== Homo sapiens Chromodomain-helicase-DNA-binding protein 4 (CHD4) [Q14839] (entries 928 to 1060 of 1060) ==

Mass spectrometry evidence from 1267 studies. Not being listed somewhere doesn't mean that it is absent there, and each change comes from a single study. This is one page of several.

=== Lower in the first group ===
- day 10 vs day 1 of differentiation, with IGF1 — primary human myotubes differentiated in culture from skeletal muscle myoblasts in serum-free medium — 1.8× (n=4)
- BCL2 inhibitor (72 h) vs DMSO — human high-grade serous ovarian cancer cells — 2.1× (n=3)
- MEK inhibitor (72 h) vs DMSO — human high-grade serous ovarian cancer cells — 2× (n=3)
- day 59 duct-like organoids vs day 13 pancreatic progenitors — pancreatic cells differentiated in vitro from human embryonic stem cell line HUES8 — 1.4× (n=3)
- day 8 vs day 0 of neuronal induction, 2D culture — human ReNcell neural stem cells differentiated into neurons — 1.5× (n=2)
- day 18 vs day 0 of neuronal induction, 2D culture — human ReNcell neural stem cells differentiated into neurons — 1.7× (n=2)
- palbociclib 6 days vs 2 days — human RPE1 cells arrested in G1 with palbociclib — 1.4× (n=3)
- FT671 vs DMSO, undifferentiated — human SH-SY5Y neuroblastoma cells — 1.7× (n=3)
- differentiation for 10 days vs undifferentiated, wild type — human SH-SY5Y neuroblastoma cells — 1.9× (n=3)
- 10-fold excess cysteine vs complete medium (24 h) — human SKBR3 cells — 1.8× (n=3)
- PMA-differentiated M0 macrophages vs undifferentiated THP-1 monocytes — PMA-differentiated human THP-1 macrophages vs human THP-1 cells — 1.8× (n=3)
- etoposide-resistant WERI-ETOR vs parental WERI-RB1 — human WERI-RB1 retinoblastoma cells — 1.6× (n=5)
- aging vs control — human WI-38 fibroblast cells — 2.6×

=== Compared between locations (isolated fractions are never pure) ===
- embryonal carcinoma cells vs foreskin fibroblasts — Homo sapiens — 12× higher (n=3)
- late vs early endosomes, infected without amphotericin B — Homo sapiens A549 cells — 2× higher (n=3)
- primary adipocytes vs stromal vascular fraction — Homo sapiens — 3.1× lower (n=7)
- immune-enriched vs tumor-enriched cellular neighborhood — archival FFPE triple-negative breast cancer tissue, laser-microdissected cellular neighborhoods — 1.7× lower (n=4)
- cancer-associated fibroblasts vs cancer cell lines — Homo sapiens — 1.9× lower (n=3)
- nucleus vs cytosol, resting cells — Homo sapiens CD4+ T cells — 5.1× higher (n=3)
- nucleus vs cytoplasm in mock-infected cells — Homo sapiens cultured cells — 8.2× higher (n=4)
- embryonic stem cells vs foreskin fibroblasts — Homo sapiens — 11× higher (n=3)
- epithelium overlying fibroblastic foci vs IPF alveoli — laser-capture microdissected formalin-fixed lung tissue from humans — 4.4× higher (n=11)
- fibroblasts vs iPSCs — Homo sapiens — 1.6× lower (n=3)
- foreskin fibroblasts vs H9 embryonic stem cells — Homo sapiens — 1.6× lower (n=3)
- foreskin fibroblasts vs HS980 embryonic stem cells — Homo sapiens — 1.6× lower (n=3)
- nuclear vs cytoplasmic fraction, mock-infected — Homo sapiens foreskin fibroblasts — 17× higher (n=3)
- red HAVOC partition vs bulk section — FFPE IDH-wild-type glioblastoma tissue sections — 1.7× higher (n=3)
- yellow vs red HAVOC partition — FFPE IDH-wild-type glioblastoma tissue sections — 1.8× lower (n=3)
- nuclear fraction vs cytoplasmic fraction — Homo sapiens HEK293F cells — 12× higher (n=4)
- microsomes vs cell lysate — human HEK293T cells expressing cleavable epitope-tagged SEC61b — 1.4× lower (n=3)
- HLE cells vs PH5CH hepatocytes — Homo sapiens — 1.7× lower (n=3)
- HUVECs vs iPSCs — Homo sapiens — 4.7× lower (n=3)
- neurites vs somata, wild-type ZNF804A — Homo sapiens iPSC-derived cortical neurons — 2.1× lower (n=5)
- CD44-negative GLAST-negative oligodendrocyte-like cells vs CD44-positive GLAST-positive astrocyte-like cells — sorted cells of the IDH1-mutant astrocytoma-derived line LGG275 after growth factor withdrawal — 1.7× higher (n=3)
- liver sinusoidal endothelial cells vs hepatocytes — Homo sapiens — 1.9× higher (n=3)
- low-density vs normal-density neutrophils, both from G-CSF-treated donors — Homo sapiens — 2.7× higher (n=6)
- MoVes vs small EVs — extracellular vesicles from human MDA-MB-231 breast cancer cells — 6.1× lower (n=3)
- extracellular vesicle fraction vs soluble factor fraction — serum-free conditioned medium of human MRC5 lung fibroblasts — 44× lower (n=5)
- nucleus vs whole cell input — human neural stem cells — 4.2× higher (n=4)
- nucleus vs cytosol — human neural stem cells — 12× higher (n=4)
- hSYN1::dTomato+ neurons vs SOX2::EGFP+ progenitors at day 120 — Homo sapiens — 1.3× lower (n=3)
- skull vs pelvis — Homo sapiens — 1.6× lower (n=15)
- small extracellular vesicles vs cell lysate — human SW480 colorectal cancer cells — quantified only in SW480 lysate (n=3)
- small membrane-bound remnants vs cell lysate — human SW480 colorectal cancer cells — 29× lower (n=3)
- small membrane-bound remnants vs cell lysate — human SW620 colorectal cancer cells — quantified only in SW620 lysate (n=3)
- extruded nanovesicles vs whole cell lysate — Homo sapiens trophectoderm stem cells — 2.6× lower (n=5)
- whole adipose tissue vs stromal vascular fraction — Homo sapiens — 1.7× lower (n=7)

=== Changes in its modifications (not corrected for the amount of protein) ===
- K1581 acetylation (Q14839): KANSL2 knockout vs wild type — human JJN3 multiple myeloma cells — 1.7× lower (n=4)
- K1723 acetylation (Q14839): MS-275 (3 µM, 24 h) vs untreated — human HAP1 cells — 2× higher (n=3)
- K304 acetylation (Q14839): MS-275 (3 µM, 24 h) vs untreated — human HAP1 cells — 2.2× higher (n=3)
- K304 acetylation (Q14839): HDAC2 knockout with catalytically inactive HDAC2 vs wild type — human HAP1 cells — 1.9× higher (n=3)
- K884 acetylation (Q14839): MS-275 (3 µM, 24 h) vs untreated — human HAP1 cells — 1.3× higher (n=3)
- S1308 phosphorylation (Q14839): vvDD-IL2 vaccinia virus infection vs mock — human PANC-1 pancreatic carcinoma cells — 3.3× higher (n=4)
- S1308 phosphorylation (Q14839): okadaic acid vs untreated — human retinal pigment epithelial cells — 2.6× higher (n=3)
- S1308 phosphorylation (Q14839): DYRK1A(WT)-SFB overexpression vs parental — human RPE-1 retinal pigment epithelial cells — 1.8× lower (n=4)
- S1308 phosphorylation (Q14839): kinase-dead DYRK1A(K188R)-SFB vs wild-type DYRK1A-SFB overexpression — human RPE-1 retinal pigment epithelial cells — 2.3× higher (n=4)
- S1308 phosphorylation (Q14839): 4 days vs 0 min of differentiation — human pluripotent stem cells differentiating into cerebral organoids — 2.3× higher (n=4)
- S1308 phosphorylation (Q14839): 8 days vs 0 min of differentiation — human pluripotent stem cells differentiating into cerebral organoids — 2× higher (n=4)
- S1349 phosphorylation (Q14839): 4 days vs 0 min of differentiation — human pluripotent stem cells differentiating into cerebral organoids — 4.3× higher (n=4)
- S1349 phosphorylation (Q14839): 10 µM L41 (72 h) vs untreated — human U251 glioblastoma cells — 1.5× higher (n=4)
- S145 phosphorylation (Q14839): vvDD-IL2 vaccinia virus infection vs mock — human PANC-1 pancreatic carcinoma cells — 2.8× higher (n=4)
- S1500 phosphorylation (Q14839): 30 min anti-IgM stimulation vs unstimulated, both with DMSO solvent — human BL-2 Burkitt lymphoma cells — 1.6× higher (n=2)
- S1531 phosphorylation (Q14839): HBSS starvation (1 h) vs fed DMEM — human A549 cells — 2.3× higher (n=6)
- S1531 phosphorylation (Q14839): 30 min anti-IgM stimulation vs unstimulated, both with DMSO solvent — human BL-2 Burkitt lymphoma cells — 1.4× lower (n=2)
- S1531 phosphorylation (Q14839): rapamycin vs DMSO, both with anti-IgM — human BL-2 Burkitt lymphoma cells — 1.9× higher (n=2)
- S1531 phosphorylation (Q14839): MRTX1257 (24 h) vs DMSO — human NCI-H358 lung cancer cells — 1.5× higher (n=4)
- S1531 phosphorylation (Q14839): cisplatin for 24 h vs untreated, V5 control cells — human OVCAR5 ovarian cancer cells — 3.8× higher (n=4)
- S1531 phosphorylation (Q14839): cisplatin for 24 h vs untreated, V5-CT45 cells — human OVCAR5 ovarian cancer cells — 3.3× higher (n=4)
- S1531 phosphorylation (Q14839): copanlisib (24 h) vs vehicle control (24 h) — human pancreatic ductal adenocarcinoma cells — 1.7× higher (n=3)
- S1531 phosphorylation (Q14839): copanlisib plus subasumstat (24 h) vs vehicle control (24 h) — human pancreatic ductal adenocarcinoma cells — 1.6× higher (n=3)
- S1531 phosphorylation (Q14839): DYRK1B-SFB overexpression (doxycycline, 36 h) vs DYRK1B control line — human RPE1 epithelial cells — 1.7× lower (n=2)
- S1531 phosphorylation (Q14839): 4 days vs 0 min of differentiation — human pluripotent stem cells differentiating into cerebral organoids — 2.1× higher (n=4)
- S1531 phosphorylation (Q14839): 8 days vs 0 min of differentiation — human pluripotent stem cells differentiating into cerebral organoids — 2× higher (n=4)
- S1535 phosphorylation (Q14839): activation for 15 min vs unstimulated — human Jurkat T cells — 5.4× higher (n=3)
- S1535 phosphorylation (Q14839): activation for 6 h vs unstimulated — human Jurkat T cells — 6.2× higher (n=3)
- S1535 phosphorylation (Q14839): activation for 18 h vs unstimulated — human Jurkat T cells — 2.6× higher (n=3)
- S1535 phosphorylation (Q14839): z-VAD-FMK added to carfilzomib vs carfilzomib alone — human MM.1S multiple myeloma cells — 1.7× lower (n=3)
- S1535 phosphorylation (Q14839): USP7 inhibitor (2 h) vs untreated — human retinal pigment epithelial cells — 2.4× lower (n=3)
- S1535 phosphorylation (Q14839): USP7 inhibitor (4 h) vs untreated — human retinal pigment epithelial cells — 3× lower (n=2)
- S1535 phosphorylation (Q14839): okadaic acid vs untreated — human retinal pigment epithelial cells — 2× lower (n=3)
- S1535 phosphorylation (Q14839): DYRK1B-SFB overexpression (doxycycline, 36 h) vs DYRK1B control line — human RPE1 epithelial cells — 1.6× lower (n=2)
- S1535 phosphorylation (Q14839): differentiated adipocytes (solvent) vs preadipocytes — differentiated human SGBS adipocytes at day 12 vs human SGBS preadipocytes — 3.7× lower (n=4)
- S1535 phosphorylation (Q14839): LB-100 (4 µM, 12 h) vs untreated — human SW-480 colorectal adenocarcinoma cells — 2.4× lower (n=4)
- S1544 phosphorylation (Q14839): cisplatin for 24 h vs untreated, V5 control cells — human OVCAR5 ovarian cancer cells — quantified only in V5 cisplatin 24h (n=4)
- S1544 phosphorylation (Q14839): copanlisib (24 h) vs vehicle control (24 h) — human pancreatic ductal adenocarcinoma cells — 2.2× higher (n=3)
- S1544 phosphorylation (Q14839): copanlisib plus subasumstat (24 h) vs vehicle control (24 h) — human pancreatic ductal adenocarcinoma cells — 2.1× higher (n=3)
- S1570 phosphorylation (Q14839): activation for 18 h vs unstimulated — human Jurkat T cells — 1.8× higher (n=3)
- S1570 phosphorylation (Q14839): 18 nM carfilzomib (24 h) vs DMSO — human MM.1S multiple myeloma cells — 9.2× higher (n=3)
- S1570 phosphorylation (Q14839): cisplatin for 24 h vs untreated, V5-CT45 cells — human OVCAR5 ovarian cancer cells — 1.9× higher (n=4)
- S1576 phosphorylation (Q14839): MRTX1257 (24 h) vs DMSO — human MIA PaCa-2 pancreatic cancer cells — 1.5× higher (n=4)
- S1602 phosphorylation (Q14839): activation for 6 h vs unstimulated — human Jurkat T cells — 1.6× lower (n=3)
- S1648 phosphorylation (Q14839): vvDD-IL2 vaccinia virus infection vs mock — human PANC-1 pancreatic carcinoma cells — 1.5× lower (n=4)
- S277 phosphorylation (Q14839): 30 min anti-IgM stimulation vs unstimulated, both with DMSO solvent — human BL-2 Burkitt lymphoma cells — 1.6× lower (n=2)
- S277 phosphorylation (Q14839): MRTX1257 (24 h) vs DMSO — human NCI-H358 lung cancer cells — 1.7× lower (n=4)
- S308 phosphorylation (Q14839): vvDD-IL2 vaccinia virus infection vs mock — human PANC-1 pancreatic carcinoma cells — 1.3× higher (n=4)
- S319 phosphorylation (Q14839): MRTX1257 (24 h) vs DMSO — human NCI-H358 lung cancer cells — 1.7× higher (n=4)
- S428 phosphorylation (Q14839): FGF4 (1 h) vs untreated — human MCF-7 breast cancer cells — 2.5× lower (n=3)
- S428 phosphorylation (Q14839): 2 µM rosiglitazone vs solvent control — differentiated human SGBS adipocytes at day 12 — 8.6× higher (n=4)
- S428 phosphorylation (Q14839): differentiated adipocytes (solvent) vs preadipocytes — differentiated human SGBS adipocytes at day 12 vs human SGBS preadipocytes — 2× higher (n=4)
- S515 phosphorylation (Q14839): cisplatin for 24 h vs untreated, V5-CT45 cells — human OVCAR5 ovarian cancer cells — 1.8× higher (n=4)
- S515 phosphorylation (Q14839): 2 µM rosiglitazone vs solvent control — differentiated human SGBS adipocytes at day 12 — 2.3× lower (n=4)
- S531 phosphorylation (Q14839): 8 days vs 0 min of differentiation — human pluripotent stem cells differentiating into cerebral organoids — 1.6× higher (n=4)
- T1540 phosphorylation (Q14839): 30 min anti-IgM stimulation vs unstimulated, both with DMSO solvent — human BL-2 Burkitt lymphoma cells — 1.5× higher (n=2)
- T1540 phosphorylation (Q14839): 4 days vs 0 min of differentiation — human pluripotent stem cells differentiating into cerebral organoids — 1.9× higher (n=4)
- T1540 phosphorylation (Q14839): 8 days vs 0 min of differentiation — human pluripotent stem cells differentiating into cerebral organoids — 1.5× higher (n=4)
- T1542 phosphorylation (Q14839): 30 min anti-IgM stimulation vs unstimulated, both with DMSO solvent — human BL-2 Burkitt lymphoma cells — 1.7× higher (n=2)
- T1545 phosphorylation (Q14839): cisplatin for 24 h vs untreated, V5-CT45 cells — human OVCAR5 ovarian cancer cells — 1.7× higher (n=4)
- T1549 phosphorylation (Q14839): HBSS starvation (1 h) vs fed DMEM — human A549 cells — 2.1× higher (n=6)
- T1549 phosphorylation (Q14839): cisplatin for 24 h vs untreated, V5 control cells — human OVCAR5 ovarian cancer cells — 1.8× higher (n=4)
- T1549 phosphorylation (Q14839): copanlisib (24 h) vs vehicle control (24 h) — human pancreatic ductal adenocarcinoma cells — 1.7× higher (n=3)
- T1549 phosphorylation (Q14839): copanlisib plus subasumstat (24 h) vs vehicle control (24 h) — human pancreatic ductal adenocarcinoma cells — 1.7× higher (n=3)
- T1553 phosphorylation (Q14839): Salmonella infection (30 min) vs uninfected — human HCT116 cells — 1.8× lower (n=3)
- T1553 phosphorylation (Q14839): cisplatin for 24 h vs untreated, V5 control cells — human OVCAR5 ovarian cancer cells — 2.1× higher (n=4)
- T1553 phosphorylation (Q14839): cisplatin for 24 h vs untreated, V5-CT45 cells — human OVCAR5 ovarian cancer cells — 2.6× higher (n=4)
- T1553 phosphorylation (Q14839): 4 days vs 0 min of differentiation — human pluripotent stem cells differentiating into cerebral organoids — 1.4× higher (n=4)
- T1553 phosphorylation (Q14839): LB-100 (4 µM, 12 h) vs untreated — human SW-480 colorectal adenocarcinoma cells — 1.7× lower (n=4)
- T1553 phosphorylation (Q14839): 10 µM ALGERNON (72 h) vs untreated — human U251 glioblastoma cells — 5.8× lower (n=4)
- T1653 phosphorylation (Q14839): 4 days vs 0 min of differentiation — human pluripotent stem cells differentiating into cerebral organoids — 1.6× higher (n=4)
- T1653 phosphorylation (Q14839): 8 days vs 0 min of differentiation — human pluripotent stem cells differentiating into cerebral organoids — 1.4× higher (n=4)
- T1679 phosphorylation (Q14839): copanlisib plus subasumstat (24 h) vs vehicle control (24 h) — human pancreatic ductal adenocarcinoma cells — 1.5× lower (n=3)
- T1904 phosphorylation (Q14839): 10% serum (10 min) vs untreated — human DLD-1 cells — 2.7× higher (n=4)
- T517 phosphorylation (Q14839): activation for 15 min vs unstimulated — human Jurkat T cells — 1.5× higher (n=3)
- T517 phosphorylation (Q14839): activation for 6 h vs unstimulated — human Jurkat T cells — 3.2× higher (n=3)
- T517 phosphorylation (Q14839): additional 10% serum (10 min) vs untreated — human SU-DHL-4 cells — 72× lower (n=4)
- T529 phosphorylation (Q14839): 4 days vs 0 min of differentiation — human pluripotent stem cells differentiating into cerebral organoids — 1.4× higher (n=4)
- T703 phosphorylation (Q14839): 30 min anti-IgM stimulation vs unstimulated, both with DMSO solvent — human BL-2 Burkitt lymphoma cells — 2.3× higher (n=2)
- T703 phosphorylation (Q14839): 10% serum (10 min) vs untreated — human cardiac myocytes (HCM) in culture — 1.5× higher (n=4)
- T703 phosphorylation (Q14839): MRTX1257 (24 h) vs DMSO — human NCI-H358 lung cancer cells — 1.4× higher (n=4)
- T703 phosphorylation (Q14839): copanlisib (24 h) vs vehicle control (24 h) — human pancreatic ductal adenocarcinoma cells — 1.8× higher (n=3)
- T703 phosphorylation (Q14839): copanlisib plus subasumstat (24 h) vs vehicle control (24 h) — human pancreatic ductal adenocarcinoma cells — 1.7× higher (n=3)
- T703 phosphorylation (Q14839): USP7 inhibitor (4 h) vs untreated — human retinal pigment epithelial cells — 1.9× higher (n=2)
- T703 phosphorylation (Q14839): okadaic acid vs untreated — human retinal pigment epithelial cells — 1.5× higher (n=3)
- T703 phosphorylation (Q14839): LB-100 (4 µM, 12 h) vs untreated — human SW-480 colorectal adenocarcinoma cells — 1.9× higher (n=4)